**Dihydroxyacetone**

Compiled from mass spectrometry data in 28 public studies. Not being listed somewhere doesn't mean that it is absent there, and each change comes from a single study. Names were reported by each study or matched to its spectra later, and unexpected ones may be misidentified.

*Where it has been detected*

cultured cells (Escherichia coli); 2 studies
liver (Mus musculus); 2 studies
blood serum (Mus musculus); 2 studies
bulb (Allium sativum); 1 study
inflorescence (Arabidopsis thaliana); 1 study
leaf (Arabidopsis thaliana); 1 study
root (Arabidopsis thaliana); 1 study
blood plasma (Bos taurus); 1 study
uterine fluid (Bos taurus); 1 study
duodenum (Canis lupus familiaris); 1 study
ileum (Canis lupus familiaris); 1 study
colon (Canis lupus familiaris); 1 study
rectum (Canis lupus familiaris); 1 study
whole larvae (Centroptilum triangulifer); 1 study
fruit (Fragaria x ananassa); 1 study
breast milk (Homo sapiens); 1 study
saliva (Homo sapiens); 1 study
cerebellum (Homo sapiens); 1 study
inferior temporal gyrus (Homo sapiens); 1 study
HEK293T cells (Homo sapiens); 1 study
leaf (Lactuca sativa); 1 study
fruit (Malus domestica); 1 study
juvenile (Metacarcinus magister); 1 study
hindbrain (Mus musculus); 1 study
bone marrow-derived macrophages (Mus musculus); 1 study
feces (Mus musculus); 1 study
leaf (Nicotiana tabacum); 1 study
leaf (Nicotiana tabacum with Cucumber mosaic virus); 1 study
leaf (Ocimum basilicum); 1 study
fruit (Phoenix dactylifera); 1 study
duodenum (Rattus norvegicus); 1 study
ileum (Rattus norvegicus); 1 study
fruit (Solanum lycopersicum); 1 study
cultured cells (Streptococcus gordonii); 1 study
cultured cells (Streptococcus mutans); 1 study
cultured cells (Streptococcus oralis); 1 study

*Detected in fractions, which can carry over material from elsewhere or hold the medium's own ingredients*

C2C12 myotubes, culture medium (Mus musculus); 1 study
HL-1 cells, culture medium (Mus musculus); 1 study
reactor water, culture medium (microbial community); 1 study

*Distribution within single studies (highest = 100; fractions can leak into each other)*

Canis lupus familiaris: duodenum 100, rectum 52, ileum 36, colon 28

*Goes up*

LPS + IFN-gamma (18 h) vs untreated, in Hif1a knockout cells — bone marrow-derived macrophages from mice — 1.6× (n=4)
SDHB knockout vs wild type — human HEK293T cells — 2.5× (n=6)
severe hyperglycemia (streptozotocin diabetes, standard insulin) vs non-diabetic control — kidney cortex of male Sprague Dawley rats — 1.8× (n=12)
moderate hyperglycemia (streptozotocin diabetes, intensive insulin) vs non-diabetic control — kidney cortex of male Sprague Dawley rats — 1.6× (n=12)

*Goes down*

MuRF1 shRNA vs scrambled shRNA, no stretch — culture medium of HL-1 atrial cardiomyocyte cells transduced with MuRF1 shRNA adenovirus vs culture medium of HL-1 atrial cardiomyocyte cells transduced with scrambled shRNA adenovirus — 1.8× (n=6)
MuRF1 shRNA vs scrambled shRNA, after 6 h stretch — culture medium of HL-1 atrial cardiomyocyte cells transduced with MuRF1 shRNA adenovirus vs culture medium of HL-1 atrial cardiomyocyte cells transduced with scrambled shRNA adenovirus — 1.9× (n=6)

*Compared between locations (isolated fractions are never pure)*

ileum vs duodenum — intestinal contents of healthy adult dogs — 3.2× lower (n=6)